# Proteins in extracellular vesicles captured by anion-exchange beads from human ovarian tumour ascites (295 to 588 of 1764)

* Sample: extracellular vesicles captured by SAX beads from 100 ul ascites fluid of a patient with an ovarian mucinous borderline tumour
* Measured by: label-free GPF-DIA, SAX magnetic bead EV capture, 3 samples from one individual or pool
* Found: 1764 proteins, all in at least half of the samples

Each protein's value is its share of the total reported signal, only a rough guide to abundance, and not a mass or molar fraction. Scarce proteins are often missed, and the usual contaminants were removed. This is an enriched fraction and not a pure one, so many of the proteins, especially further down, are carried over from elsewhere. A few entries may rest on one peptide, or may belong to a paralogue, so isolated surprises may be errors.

| rank | gene name | name | abundance (ppm) | detected in | usual location |
| --- | --- | --- | --- | --- | --- |
| 295 | LCP1 | Plastin-2 | 190 | 3/3 | cytoplasm and cytoskeleton |
| 296 | ASPH | Aspartyl/asparaginyl beta-hydroxylase | 190 | 3/3 | endoplasmic reticulum and sarcoplasmic reticulum membrane |
| 297 | FEN1 | Flap endonuclease 1 | 190 | 3/3 | nucleus and nucleolus |
| 298 | PAM | Peptidyl-glycine alpha-amidating monooxygenase | 190 | 3/3 | cytoplasmic vesicle and secretory vesicle membrane |
| 299 | C1QC | Complement C1q subcomponent subunit C | 190 | 3/3 | secreted and cell surface |
| 300 | RPL18 | Large ribosomal subunit protein eL18 | 190 | 3/3 | cytoplasm and cytosol |
| 301 | RPSA | Small ribosomal subunit protein uS2 | 180 | 3/3 | cell membrane and cytoplasm |
| 302 | LCN2 | Neutrophil gelatinase-associated lipocalin | 180 | 3/3 | secreted and cytoplasmic granule lumen |
| 303 | BSG | Basigin | 180 | 3/3 | melanosome and cell membrane |
| 304 | RAN | GTP-binding nuclear protein Ran | 180 | 3/3 | nucleus and cytoplasm |
| 305 | RPL6 | Large ribosomal subunit protein eL6 | 180 | 3/3 | cytoplasm and cytosol |
| 306 | NHERF1 | Na(+)/H(+) exchange regulatory cofactor NHE-RF1 | 180 | 3/3 | cytoplasm and apical cell membrane |
| 307 | CHST3 | Carbohydrate sulfotransferase 3 | 180 | 3/3 | Golgi |
| 308 | EEF2 | Elongation factor 2 | 180 | 3/3 | cytoplasm and nucleus |
| 309 | KRT19 | Keratin, type I cytoskeletal 19 | 180 | 3/3 |  |
| 310 | PRDX6 | Peroxiredoxin-6 | 180 | 3/3 | cytoplasm and lysosome |
| 311 | YWHAH | 14-3-3 protein eta | 180 | 3/3 |  |
| 312 | ICAM1 | Intercellular adhesion molecule 1 | 180 | 3/3 | membrane |
| 313 | PSMA1 | Proteasome subunit alpha type-1 | 180 | 3/3 | cytoplasm and nucleus |
| 314 | RPS4X | Small ribosomal subunit protein eS4, X isoform | 180 | 3/3 | cytoplasm and nucleus |
| 315 | ITIH5 | Inter-alpha-trypsin inhibitor heavy chain H5 | 180 | 3/3 | secreted |
| 316 | TUBB4A | Tubulin beta-4A chain | 180 | 2/3 | cytoplasm and cytoskeleton |
| 317 | IGHV3-7 | Immunoglobulin heavy variable 3-7 | 170 | 3/3 | secreted and cell membrane |
| 318 | OVGP1 | Oviduct-specific glycoprotein | 170 | 3/3 | cytoplasmic vesicle and secretory vesicle |
| 319 | NPTX2 | Neuronal pentraxin-2 | 170 | 3/3 | secreted |
| 320 | CAPN2 | Calpain-2 catalytic subunit | 170 | 3/3 | cytoplasm and cell membrane |
| 321 | DRG2 | Developmentally-regulated GTP-binding protein 2 | 170 | 3/3 | nucleus and cytoplasm |
| 322 | PZP | Pregnancy zone protein | 170 | 3/3 | secreted |
| 323 | EEF1G | Elongation factor 1-gamma | 170 | 3/3 |  |
| 324 | GAS1 | Growth arrest-specific protein 1 | 170 | 3/3 | cell membrane |
| 325 | C6 | Complement component C6 | 170 | 3/3 | secreted and target cell membrane |
| 326 | CSF1R | Macrophage colony-stimulating factor 1 receptor | 170 | 3/3 | cell membrane |
| 327 | PRDX1 | Peroxiredoxin-1 | 170 | 3/3 | cytoplasm and melanosome |
| 328 | RPL7A | Large ribosomal subunit protein eL8 | 170 | 3/3 | cytoplasm |
| 329 | PSMA5 | Proteasome subunit alpha type-5 | 170 | 3/3 | cytoplasm and nucleus |
| 330 | RPL19 | Large ribosomal subunit protein eL19 | 170 | 3/3 | cytoplasm |
| 331 | TBCD | Tubulin-specific chaperone D | 170 | 3/3 | cell junction and tight junction |
| 332 | F13A1 | Coagulation factor XIII A chain | 170 | 3/3 | cytoplasm and secreted |
| 333 | MSLN | Mesothelin | 160 | 3/3 | cell membrane and Golgi |
| 334 | AXL | Tyrosine-protein kinase receptor UFO | 160 | 3/3 | cell membrane |
| 335 | CFHR4 | Complement factor H-related protein 4 | 160 | 3/3 | secreted |
| 336 | SRSF6 | Serine/arginine-rich splicing factor 6 | 160 | 3/3 | nucleus |
| 337 | LAMA1 | Laminin subunit alpha-1 | 160 | 3/3 | secreted and extracellular space |
| 338 | TUBB6 | Tubulin beta-6 chain | 160 | 3/3 | cytoplasm and cytoskeleton |
| 339 | COPB2 | Coatomer subunit beta' | 160 | 3/3 | cytoplasm and cytosol |
| 340 | LTBP1 | Latent-transforming growth factor beta-binding protein 1 | 160 | 3/3 | secreted and extracellular space |
| 341 | SERPINF1 | Pigment epithelium-derived factor | 160 | 3/3 | secreted and melanosome |
| 342 | CALB2 | Calretinin | 160 | 3/3 | synapse and cell projection |
| 343 | PSMB9 | Proteasome subunit beta type-9 | 160 | 3/3 | cytoplasm and nucleus |
| 344 | PDIA6 | Protein disulfide-isomerase A6 | 160 | 3/3 | endoplasmic reticulum and cell membrane |
| 345 | EIF3C | Eukaryotic translation initiation factor 3 subunit C | 160 | 3/3 | cytoplasm |
| 346 | PSMA4 | Proteasome subunit alpha type-4 | 160 | 3/3 | cytoplasm and nucleus |
| 347 | NACA | Nascent polypeptide-associated complex subunit alpha, muscle-specific form | 160 | 3/3 | cytoplasm and nucleus |
| 348 | RAC2 | Ras-related C3 botulinum toxin substrate 2 | 160 | 3/3 | cytoplasm |
| 349 | DAG1 | Dystroglycan 1 | 160 | 3/3 | secreted and extracellular space |
| 350 | PSMB8 | Proteasome subunit beta type-8 | 160 | 3/3 | cytoplasm and nucleus |
| 351 | MSN | Moesin | 150 | 3/3 | cell membrane and cytoplasm |
| 352 | HBA1 | Hemoglobin subunit alpha | 150 | 3/3 |  |
| 353 | HEG1 | Protein HEG homolog 1 | 150 | 3/3 | cell membrane and cell junction |
| 354 | TPM2 | Tropomyosin beta chain | 150 | 3/3 | cytoplasm and cytoskeleton |
| 355 | IGKV2D-24/IGKV2-24 | Probable non-functional immunoglobulin kappa variable 2D-24 | 150 | 3/3 | secreted and cell membrane |
| 356 | IGKV3D-20 | Immunoglobulin kappa variable 3D-20 | 150 | 3/3 | secreted and cell membrane |
| 357 | HCLS1 | Hematopoietic lineage cell-specific protein | 150 | 3/3 | membrane and cytoplasm |
| 358 | PPIA | Peptidyl-prolyl cis-trans isomerase A | 150 | 3/3 | cytoplasm and secreted |
| 359 | FBLN2 | Fibulin-2 | 150 | 3/3 | secreted and extracellular space |
| 360 | SHBG | Sex hormone-binding globulin | 150 | 3/3 | secreted |
| 361 | NRDC | Nardilysin | 150 | 3/3 | mitochondrion and cell projection |
| 362 | GANAB | Neutral alpha-glucosidase AB | 150 | 3/3 | endoplasmic reticulum and Golgi |
| 363 | RALB | Ras-related protein Ral-B | 150 | 3/3 | cell membrane and midbody |
| 364 | COPB1 | Coatomer subunit beta | 140 | 3/3 | cytoplasm and Golgi |
| 365 | HSPB1 | Heat shock protein beta-1 | 140 | 3/3 | cytoplasm and nucleus |
| 366 | SRSF2 | Serine/arginine-rich splicing factor 2 | 140 | 3/3 | nucleus and nucleoplasm |
| 367 | EIF2S3 | Eukaryotic translation initiation factor 2 subunit 3 | 140 | 3/3 | cytoplasm and cytosol |
| 368 | HSPA1A/HSPA1B | Heat shock 70 kDa protein 1A | 140 | 3/3 | cytoplasm and nucleus |
| 369 | DDX39B | Spliceosome RNA helicase DDX39B | 140 | 3/3 | nucleus and cytoplasm |
| 370 | IGLV1-51 | Immunoglobulin lambda variable 1-51 | 140 | 3/3 | secreted and cell membrane |
| 371 | HTRA1 | Serine protease HTRA1 | 140 | 3/3 | cell membrane and secreted |
| 372 | IGFBP3 | Insulin-like growth factor-binding protein 3 | 140 | 3/3 | secreted and nucleus |
| 373 | FETUB | Fetuin-B | 140 | 3/3 | secreted |
| 374 | TNFAIP6 | Tumor necrosis factor-inducible gene 6 protein | 140 | 3/3 | secreted |
| 375 | MYO1B | Unconventional myosin-Ib | 140 | 3/3 |  |
| 376 | APMAP | Adipocyte plasma membrane-associated protein | 140 | 3/3 | membrane |
| 377 | AGO3 | Protein argonaute-3 | 140 | 3/3 | cytoplasm and p-body |
| 378 | PROCR | Endothelial protein C receptor | 140 | 3/3 | membrane |
| 379 | CAPNS1 | Calpain small subunit 1 | 140 | 3/3 | cytoplasm and cell membrane |
| 380 | AK1 | Adenylate kinase isoenzyme 1 | 140 | 3/3 | cytoplasm |
| 381 | RPL14 | Large ribosomal subunit protein eL14 | 140 | 3/3 | cytoplasm |
| 382 | GASK1B | Golgi-associated kinase 1B | 140 | 3/3 | Golgi |
| 383 | TPI1 | Triosephosphate isomerase | 130 | 3/3 | cytoplasm |
| 384 | LOX | Protein-lysine 6-oxidase | 130 | 3/3 | secreted and extracellular space |
| 385 | PSMC3 | 26S proteasome regulatory subunit 6A | 130 | 3/3 | cytoplasm and nucleus |
| 386 | PHGDH | D-3-phosphoglycerate dehydrogenase | 130 | 3/3 |  |
| 387 | LYZ | Lysozyme C | 130 | 3/3 | secreted |
| 388 | IGHG3 | Immunoglobulin heavy constant gamma 3 | 130 | 3/3 | secreted and cell membrane |
| 389 | PSMC1 | 26S proteasome regulatory subunit 4 | 130 | 3/3 | cytoplasm and nucleus |
| 390 | PSMB3 | Proteasome subunit beta type-3 | 130 | 3/3 | cytoplasm and nucleus |
| 391 | PTX3 | Pentraxin-related protein PTX3 | 130 | 3/3 | secreted |
| 392 | RPLP1 | Large ribosomal subunit protein P1 | 130 | 3/3 |  |
| 393 | RPS2 | Small ribosomal subunit protein uS5 | 130 | 3/3 | cytoplasm and nucleus |
| 394 | RPL24 | Large ribosomal subunit protein eL24 | 130 | 3/3 | cytoplasm |
| 395 | TUBB3 | Tubulin beta-3 chain | 130 | 3/3 | cytoplasm and cytoskeleton |
| 396 | EIF3F | Eukaryotic translation initiation factor 3 subunit F | 130 | 3/3 | cytoplasm |
| 397 | PSME1 | Proteasome activator complex subunit 1 | 130 | 3/3 |  |
| 398 | EMILIN1 | EMILIN-1 | 130 | 3/3 | secreted and extracellular space |
| 399 | CLIC4 | Chloride intracellular channel protein 4 | 130 | 3/3 | cytoplasm and cytoskeleton |
| 400 | IGKV1-39/IGKV1D-39 | Immunoglobulin kappa variable 1-39 | 130 | 3/3 | secreted and cell membrane |
| 401 | NAP1L4 | Nucleosome assembly protein 1-like 4 | 130 | 3/3 | nucleus and cytoplasm |
| 402 | SERPINA7 | Thyroxine-binding globulin | 130 | 3/3 | secreted |
| 403 | THY1 | Thy-1 membrane glycoprotein | 130 | 3/3 | cell membrane |
| 404 | BLVRB | Flavin reductase (NADPH) | 130 | 3/3 | cytoplasm |
| 405 | EFEMP2 | EGF-containing fibulin-like extracellular matrix protein 2 | 120 | 3/3 | secreted and extracellular space |
| 406 | AZU1 | Azurocidin | 120 | 3/3 | cytoplasmic granule membrane |
| 407 | CTSB | Cathepsin B | 120 | 3/3 | lysosome and melanosome |
| 408 | S100A8 | Protein S100-A8 | 120 | 3/3 | secreted and cytoplasm |
| 409 | GPNMB | Transmembrane glycoprotein NMB | 120 | 3/3 | cell membrane and melanosome membrane |
| 410 | CPN1 | Carboxypeptidase N catalytic chain | 120 | 3/3 | secreted and extracellular space |
| 411 | PRG2 | Bone marrow proteoglycan | 120 | 3/3 | secreted and cytoplasmic vesicle |
| 412 | HDGF | Hepatoma-derived growth factor | 120 | 3/3 | nucleus and cytoplasm |
| 413 | TCP1 | T-complex protein 1 subunit alpha | 120 | 3/3 | cytoplasm and cytosol |
| 414 | SERPINE2 | Glia-derived nexin | 120 | 3/3 | secreted and extracellular space |
| 415 | AHNAK | Neuroblast differentiation-associated protein AHNAK | 120 | 3/3 | nucleus |
| 416 | SELENBP1 | Methanethiol oxidase | 120 | 3/3 | nucleus and cytoplasm |
| 417 | KPNB1 | Importin subunit beta-1 | 120 | 3/3 | cytoplasm and nucleus |
| 418 | NEO1 | Neogenin | 120 | 3/3 | cell membrane |
| 419 | LAMB2 | Laminin subunit beta-2 | 120 | 3/3 | secreted and extracellular space |
| 420 | KRT8 | Keratin, type II cytoskeletal 8 | 120 | 3/3 | cytoplasm and nucleus |
| 421 | ATP5F1B | ATP synthase F(1) complex subunit beta, mitochondrial | 110 | 3/3 | mitochondrion |
| 422 | EFHD2 | EF-hand domain-containing protein D2 | 110 | 3/3 | membrane raft |
| 423 | B2M | Beta-2-microglobulin | 110 | 3/3 | secreted and cell surface |
| 424 | CLEC3B | Tetranectin | 110 | 3/3 | secreted |
| 425 | RPS6 | Small ribosomal subunit protein eS6 | 110 | 3/3 | cytoplasm and nucleus |
| 426 | RAB5C | Ras-related protein Rab-5C | 110 | 3/3 | cell membrane and early endosome membrane |
| 427 | VCAM1 | Vascular cell adhesion protein 1 | 110 | 3/3 | cell membrane and secreted |
| 428 | CLTC | Clathrin heavy chain 1 | 110 | 3/3 | cytoplasmic vesicle membrane and membrane |
| 429 | CCT5 | T-complex protein 1 subunit epsilon | 110 | 3/3 | cytoplasm and cytoskeleton |
| 430 | TNPO1 | Transportin-1 | 110 | 3/3 | cytoplasm and nucleus |
| 431 | RPS13 | Small ribosomal subunit protein uS15 | 110 | 3/3 | cytoplasm and nucleus |
| 432 | SRSF7 | Serine/arginine-rich splicing factor 7 | 110 | 3/3 | nucleus and cytoplasm |
| 433 | TYMP | Thymidine phosphorylase | 110 | 3/3 |  |
| 434 | RPL5 | Large ribosomal subunit protein uL18 | 110 | 3/3 | cytoplasm and nucleus |
| 435 | S100A6 | Protein S100-A6 | 110 | 3/3 | nucleus and cytoplasm |
| 436 | LRP1 | Prolow-density lipoprotein receptor-related protein 1 | 110 | 3/3 | cell membrane and membrane |
| 437 | MUC16 | Mucin-16 | 110 | 3/3 | cell membrane and secreted |
| 438 | CALU | Calumenin | 110 | 3/3 | endoplasmic reticulum and Golgi |
| 439 | U2AF2 | Splicing factor U2AF 65 kDa subunit | 110 | 3/3 | nucleus |
| 440 | RTN4 | Reticulon-4 | 110 | 3/3 | endoplasmic reticulum and cell membrane |
| 441 | LMNB2 | Lamin-B2 | 110 | 3/3 | nucleus |
| 442 | S100A10 | Protein S100-A10 | 110 | 3/3 |  |
| 443 | INHBC | Inhibin beta C chain | 110 | 3/3 | secreted |
| 444 | PODN | Podocan | 110 | 3/3 | secreted and extracellular space |
| 445 | DSTN | Destrin | 110 | 3/3 |  |
| 446 | TIMP1 | Metalloproteinase inhibitor 1 | 110 | 3/3 | secreted |
| 447 | CLSTN1 | Calsyntenin-1 | 110 | 3/3 | postsynaptic cell membrane and endoplasmic reticulum |
| 448 | PSMC5 | 26S proteasome regulatory subunit 8 | 110 | 3/3 | cytoplasm and nucleus |
| 449 | COPE | Coatomer subunit epsilon | 110 | 3/3 | cytoplasm and Golgi |
| 450 | PPP1R2 | Protein phosphatase inhibitor 2 | 110 | 3/3 |  |
| 451 | SNCA | Alpha-synuclein | 110 | 3/3 | cytoplasm and membrane |
| 452 | LDHB | L-lactate dehydrogenase B chain | 110 | 3/3 | cytoplasm and mitochondrion |
| 453 | PLXDC2 | Plexin domain-containing protein 2 | 110 | 3/3 | membrane |
| 454 | CAMK2D | Calcium/calmodulin-dependent protein kinase type II subunit delta | 110 | 3/3 | cell membrane and sarcolemma |
| 455 | IGLV3-19 | Immunoglobulin lambda variable 3-19 | 110 | 3/3 | secreted and cell membrane |
| 456 | SULT1A1 | Sulfotransferase 1A1 | 100 | 3/3 | cytoplasm |
| 457 | EIF4A3 | Eukaryotic initiation factor 4A-III | 100 | 3/3 | nucleus and cytoplasm |
| 458 | PSMD1 | 26S proteasome non-ATPase regulatory subunit 1 | 100 | 3/3 |  |
| 459 | DMBT1 | Scavenger receptor cysteine-rich domain-containing protein DMBT1 | 100 | 3/3 | secreted |
| 460 | RPL26 | Large ribosomal subunit protein uL24 | 100 | 3/3 | cytoplasm |
| 461 | MPO | Myeloperoxidase | 100 | 3/3 | lysosome |
| 462 | EIF3D | Eukaryotic translation initiation factor 3 subunit D | 100 | 3/3 | cytoplasm |
| 463 | RPS3A | Small ribosomal subunit protein eS1 | 100 | 3/3 | cytoplasm and nucleus |
| 464 | IGLV3-9 | Immunoglobulin lambda variable 3-9 | 100 | 3/3 | secreted and cell membrane |
| 465 | PSMD14 | 26S proteasome non-ATPase regulatory subunit 14 | 100 | 3/3 |  |
| 466 | GET3 | ATPase GET3 | 99 | 3/3 | cytoplasm and endoplasmic reticulum |
| 467 | EHD2 | EH domain-containing protein 2 | 98 | 3/3 | cell membrane and membrane |
| 468 | PTPRZ1 | Receptor-type tyrosine-protein phosphatase zeta | 98 | 3/3 | cell membrane and secreted |
| 469 | APOF | Apolipoprotein F | 98 | 3/3 | secreted |
| 470 | RPL30 | Large ribosomal subunit protein eL30 | 98 | 3/3 | cytoplasm |
| 471 | RACK1 | Small ribosomal subunit protein RACK1 | 97 | 3/3 | cell membrane and cytoplasm |
| 472 | CCT3 | T-complex protein 1 subunit gamma | 97 | 3/3 | cytoplasm |
| 473 | RPL15 | Large ribosomal subunit protein eL15 | 97 | 3/3 | cytoplasm |
| 474 | COPG1 | Coatomer subunit gamma-1 | 97 | 3/3 | cytoplasm and Golgi |
| 475 | IGHV3-15 | Immunoglobulin heavy variable 3-15 | 96 | 3/3 | secreted and cell membrane |
| 476 | AP3B1 | AP-3 complex subunit beta-1 | 96 | 3/3 | cytoplasmic vesicle and clathrin-coated vesicle membrane |
| 477 | EIF3A | Eukaryotic translation initiation factor 3 subunit A | 96 | 3/3 | cytoplasm |
| 478 | ACAN | Aggrecan core protein | 96 | 3/3 | secreted and extracellular space |
| 479 | CAPZB | F-actin-capping protein subunit beta | 96 | 3/3 | cytoplasm and cytoskeleton |
| 480 | CAPN1 | Calpain-1 catalytic subunit | 95 | 3/3 | cytoplasm and cell membrane |
| 481 | RPL7 | Large ribosomal subunit protein uL30 | 94 | 3/3 | cytoplasm |
| 482 | STOM | Stomatin | 94 | 3/3 | cell membrane and cytoplasm |
| 483 | PDIA3 | Protein disulfide-isomerase A3 | 93 | 3/3 | endoplasmic reticulum and melanosome |
| 484 | ANXA4 | Annexin A4 | 93 | 3/3 | zymogen granule membrane |
| 485 | EIF5 | Eukaryotic translation initiation factor 5 | 93 | 3/3 | cytoplasm |
| 486 | OLFML3 | Olfactomedin-like protein 3 | 93 | 3/3 | secreted |
| 487 | EMILIN2 | EMILIN-2 | 92 | 3/3 | secreted and extracellular space |
| 488 | SNX2 | Sorting nexin-2 | 92 | 3/3 | early endosome membrane and cell projection |
| 489 | EIF3E | Eukaryotic translation initiation factor 3 subunit E | 92 | 3/3 | cytoplasm and nucleus |
| 490 | CDC42 | Cell division control protein 42 homolog | 92 | 3/3 | cell membrane and cytoplasm |
| 491 | CD5L | CD5 antigen-like | 92 | 3/3 | secreted and cytoplasm |
| 492 | BPIFB1 | BPI fold-containing family B member 1 | 91 | 3/3 | secreted |
| 493 | ZNF550 | Zinc finger protein 550 | 91 | 3/3 | nucleus |
| 494 | VWA1 | von Willebrand factor A domain-containing protein 1 | 91 | 3/3 | secreted and extracellular space |
| 495 | BANF1 | Barrier-to-autointegration factor | 91 | 3/3 | nucleus and chromosome |
| 496 | IPO7 | Importin-7 | 91 | 3/3 | cytoplasm and nucleus |
| 497 | SAMHD1 | Deoxynucleoside triphosphate triphosphohydrolase SAMHD1 | 90 | 3/3 | nucleus and chromosome |
| 498 | MYL6 | Myosin light polypeptide 6 | 90 | 3/3 |  |
| 499 | PPP2R1A | Serine/threonine-protein phosphatase 2A 65 kDa regulatory subunit A alpha isoform | 90 | 3/3 | cytoplasm and nucleus |
| 500 | FLT4 | Vascular endothelial growth factor receptor 3 | 90 | 3/3 | cell membrane and cytoplasm |
| 501 | RPL29 | Large ribosomal subunit protein eL29 | 90 | 3/3 | cytoplasm |
| 502 | FSCN1 | Fascin | 89 | 3/3 | cytoplasm and cytosol |
| 503 | ASPN | Asporin | 89 | 3/3 | secreted and extracellular space |
| 504 | C1RL | Complement C1r subcomponent-like protein | 88 | 3/3 | secreted |
| 505 | PLCD1 | 1-phosphatidylinositol 4,5-bisphosphate phosphodiesterase delta-1 | 88 | 3/3 |  |
| 506 | PTMS | Parathymosin | 88 | 3/3 |  |
| 507 | MENT | Protein MENT | 88 | 3/3 | secreted |
| 508 | PCBP1 | Poly(rC)-binding protein 1 | 88 | 3/3 | nucleus and cytoplasm |
| 509 | C1QB | Complement C1q subcomponent subunit B | 88 | 3/3 | secreted and cell surface |
| 510 | VAT1 | Synaptic vesicle membrane protein VAT-1 homolog | 88 | 3/3 | cytoplasm and mitochondrion |
| 511 | IGLV2-11 | Immunoglobulin lambda variable 2-11 | 87 | 3/3 | secreted and cell membrane |
| 512 | ANXA6 | Annexin A6 | 87 | 3/3 | cytoplasm and melanosome |
| 513 | RPS25 | Small ribosomal subunit protein eS25 | 87 | 3/3 | cytoplasm |
| 514 | ALCAM | CD166 antigen | 87 | 3/3 | cell membrane and cell projection |
| 515 | CORO1B | Coronin-1B | 87 | 3/3 | cytoplasm and cytoskeleton |
| 516 | GPLD1 | Phosphatidylinositol-glycan-specific phospholipase D | 87 | 3/3 | secreted |
| 517 | EFEMP1 | EGF-containing fibulin-like extracellular matrix protein 1 | 87 | 3/3 | secreted and extracellular space |
| 518 | CCT8 | T-complex protein 1 subunit theta | 87 | 3/3 | cytoplasm and cytoskeleton |
| 519 | MYH9 | Myosin-9 | 87 | 3/3 | cytoplasm and cytoskeleton |
| 520 | BTD | Biotinidase | 87 | 3/3 | secreted and extracellular space |
| 521 | PSMB6 | Proteasome subunit beta type-6 | 85 | 3/3 | cytoplasm and nucleus |
| 522 | C2 | Complement C2 | 85 | 3/3 | secreted and cell surface |
| 523 | DRAP1 | Dr1-associated corepressor | 85 | 3/3 | nucleus |
| 524 | ALDH1A1 | Aldehyde dehydrogenase 1A1 | 84 | 3/3 | cytoplasm and cytosol |
| 525 | SEPTIN7 | Septin-7 | 84 | 3/3 | cytoplasm and chromosome |
| 526 | EIF3J | Eukaryotic translation initiation factor 3 subunit J | 84 | 3/3 | cytoplasm |
| 527 | IGFBP1 | Insulin-like growth factor-binding protein 1 | 83 | 3/3 | secreted |
| 528 | S100A11 | Protein S100-A11 | 83 | 3/3 | cytoplasm and nucleus |
| 529 | PSMC2 | 26S proteasome regulatory subunit 7 | 83 | 3/3 | cytoplasm |
| 530 | RPS23 | Small ribosomal subunit protein uS12 | 83 | 3/3 | cytoplasm and cytosol |
| 531 | F8 | Coagulation factor VIII | 83 | 2/3 | secreted and extracellular space |
| 532 | PKDCC | Extracellular tyrosine-protein kinase PKDCC | 82 | 3/3 | secreted and Golgi |
| 533 | C8A | Complement component C8 alpha chain | 81 | 3/3 | secreted and target cell membrane |
| 534 | PSMC4 | 26S proteasome regulatory subunit 6B | 81 | 3/3 | cytoplasm and nucleus |
| 535 | NAP1L1 | Nucleosome assembly protein 1-like 1 | 81 | 3/3 | nucleus and melanosome |
| 536 | IFITM3 | Interferon-induced transmembrane protein 3 | 81 | 3/3 | cell membrane and late endosome membrane |
| 537 | PRDX2 | Peroxiredoxin-2 | 80 | 3/3 | cytoplasm |
| 538 | NT5C2 | Cytosolic purine 5'-nucleotidase | 80 | 3/3 | cytoplasm and cytosol |
| 539 | CCT4 | T-complex protein 1 subunit delta | 80 | 3/3 | cytoplasm and melanosome |
| 540 | FST | Follistatin | 80 | 3/3 | secreted and nucleus |
| 541 | XPNPEP1 | Xaa-Pro aminopeptidase 1 | 79 | 2/3 | cytoplasm and cytosol |
| 542 | SRSF1 | Serine/arginine-rich splicing factor 1 | 79 | 3/3 | cytoplasm and nucleus |
| 543 | IGLV3-10 | Immunoglobulin lambda variable 3-10 | 79 | 3/3 | secreted and cell membrane |
| 544 | APP | Amyloid-beta precursor protein | 79 | 3/3 | cell membrane and membrane |
| 545 | KRAS | GTPase KRas | 78 | 3/3 | cell membrane and endomembrane system |
| 546 | TALDO1 | Transaldolase | 78 | 3/3 | nucleus and cytoplasm |
| 547 | RPS3 | Small ribosomal subunit protein uS3 | 78 | 3/3 | cytoplasm and nucleus |
| 548 | ARF3/ARF1 | ADP-ribosylation factor 3 | 78 | 3/3 | Golgi and cytoplasm |
| 549 | EIF2S1 | Eukaryotic translation initiation factor 2 subunit 1 | 77 | 3/3 | cytoplasm and stress granule |
| 550 | GDI2 | Rab GDP dissociation inhibitor beta | 77 | 3/3 | cytoplasm and membrane |
| 551 | OSTF1 | Osteoclast-stimulating factor 1 | 77 | 3/3 | cytoplasm |
| 552 | ANXA1 | Annexin A1 | 77 | 3/3 | nucleus and cytoplasm |
| 553 | HUWE1 | E3 ubiquitin-protein ligase HUWE1 | 76 | 3/3 | cytoplasm and nucleus |
| 554 | SERPINA6 | Corticosteroid-binding globulin | 76 | 3/3 | secreted |
| 555 | RPL17 | Large ribosomal subunit protein uL22 | 76 | 3/3 | cytoplasm |
| 556 | PSMD6 | 26S proteasome non-ATPase regulatory subunit 6 | 76 | 3/3 |  |
| 557 | IARS1 | Isoleucine--tRNA ligase, cytoplasmic | 76 | 2/3 | cytoplasm and cytosol |
| 558 | TBC1D9B | TBC1 domain family member 9B | 76 | 3/3 | membrane |
| 559 | XRCC5 | X-ray repair cross-complementing protein 5 | 75 | 3/3 | nucleus and nucleolus |
| 560 | COPS4 | COP9 signalosome complex subunit 4 | 75 | 3/3 | cytoplasm and nucleus |
| 561 | EIF3B | Eukaryotic translation initiation factor 3 subunit B | 75 | 3/3 | cytoplasm and stress granule |
| 562 | FABP5 | Fatty acid-binding protein 5 | 74 | 3/3 | cytoplasm and nucleus |
| 563 | PPP1CB | Serine/threonine-protein phosphatase PP1-beta catalytic subunit | 74 | 3/3 | cytoplasm and nucleus |
| 564 | MGAT1 | Alpha-1,3-mannosyl-glycoprotein 2-beta-N-acetylglucosaminyltransferase | 74 | 3/3 | Golgi and cytoplasm |
| 565 | CAPZA2 | F-actin-capping protein subunit alpha-2 | 74 | 3/3 |  |
| 566 | RPL28 | Large ribosomal subunit protein eL28 | 74 | 3/3 | cytoplasm |
| 567 | CALM1/CALM2/CALM3 | Calmodulin-1 | 74 | 3/3 | cytoplasm and cytoskeleton |
| 568 | B4GALT1 | Beta-1,4-galactosyltransferase 1 | 73 | 3/3 | Golgi and cell membrane |
| 569 | ATRN | Attractin | 73 | 3/3 | cell membrane and secreted |
| 570 | LTF | Lactotransferrin | 73 | 3/3 | secreted and cytoplasmic granule |
| 571 | RPS11 | Small ribosomal subunit protein uS17 | 73 | 3/3 | cytoplasm and nucleus |
| 572 | PRAP1 | Proline-rich acidic protein 1 | 73 | 3/3 | secreted and endoplasmic reticulum |
| 573 | RPL13 | Large ribosomal subunit protein eL13 | 73 | 3/3 | cytoplasm |
| 574 | APEH | Acylamino-acid-releasing enzyme | 73 | 3/3 | cytoplasm |
| 575 | GNA11 | Guanine nucleotide-binding protein subunit alpha-11 | 72 | 3/3 | cell membrane and cytoplasm |
| 576 | ISLR | Immunoglobulin superfamily containing leucine-rich repeat protein | 72 | 3/3 | secreted |
| 577 | TAGLN2 | Transgelin-2 | 72 | 3/3 |  |
| 578 | CADM1 | Cell adhesion molecule 1 | 72 | 3/3 | cell membrane and synapse |
| 579 | MASP1 | Mannan-binding lectin serine protease 1 | 72 | 3/3 | secreted |
| 580 | ETF1 | Eukaryotic peptide chain release factor subunit 1 | 72 | 3/3 | cytoplasm |
| 581 | USP5 | Ubiquitin carboxyl-terminal hydrolase 5 | 71 | 3/3 | cytoplasm and stress granule |
| 582 | ACTN4 | Alpha-actinin-4 | 71 | 3/3 | nucleus and cytoplasm |
| 583 | APOC1 | Apolipoprotein C-I | 71 | 3/3 | secreted |
| 584 | PRPS1 | Ribose-phosphate pyrophosphokinase 1 | 71 | 3/3 |  |
| 585 | CCT2 | T-complex protein 1 subunit beta | 71 | 3/3 | cytoplasm |
| 586 | DDB1 | DNA damage-binding protein 1 | 71 | 3/3 | cytoplasm and nucleus |
| 587 | APRT | Adenine phosphoribosyltransferase | 71 | 3/3 | cytoplasm |
| 588 | STC2 | Stanniocalcin-2 | 71 | 3/3 | secreted |